TG 18:0_20:4_20:4

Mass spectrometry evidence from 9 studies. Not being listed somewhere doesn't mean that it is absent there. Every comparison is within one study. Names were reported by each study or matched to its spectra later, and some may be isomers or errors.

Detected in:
  basal ganglia (Mus musculus) [2 studies]
  cerebellum (Mus musculus) [2 studies]
  cerebral cortex (Mus musculus) [2 studies]
  hippocampus (Mus musculus) [2 studies]
  hypothalamus (Mus musculus) [2 studies]
  medulla (Mus musculus) [2 studies]
  midbrain (Mus musculus) [2 studies]
  olfactory bulb (Mus musculus) [2 studies]
  pons (Mus musculus) [2 studies]
  thalamus (Mus musculus) [2 studies]
  whole organism (Caenorhabditis elegans) [1 study]
  superior frontal grey matter (Homo sapiens) [1 study]
  superior frontal white matter (Homo sapiens) [1 study]
  superior parietal grey matter (Homo sapiens) [1 study]
  superior parietal white matter (Homo sapiens) [1 study]
  HCT116 spheroids (Homo sapiens) [1 study]
  HT-29 spheroids (Homo sapiens) [1 study]
  blood plasma (Homo sapiens) [1 study]
  dorsolateral prefrontal cortex (Homo sapiens) [1 study]
  brain (Mus musculus) [1 study]
  kidney (Mus musculus) [1 study]
  lung (Mus musculus) [1 study]
  lung (Mus musculus with Mycobacterium tuberculosis) [1 study]

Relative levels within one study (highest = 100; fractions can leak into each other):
  Mus musculus: hypothalamus 100, midbrain 90, pons 89, olfactory bulb 71, down to hippocampus 34

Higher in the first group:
  day 12 vs day 2 of adulthood, control RNAi, in whole Caenorhabditis elegans worms fed RNAi bacteria: 5.5x (n=5)

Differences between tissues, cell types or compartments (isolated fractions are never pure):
  olfactory bulb vs cerebral cortex, in brain regions of 92-week-old wild-type C57BL/6N mice: 1.6x higher (n=15)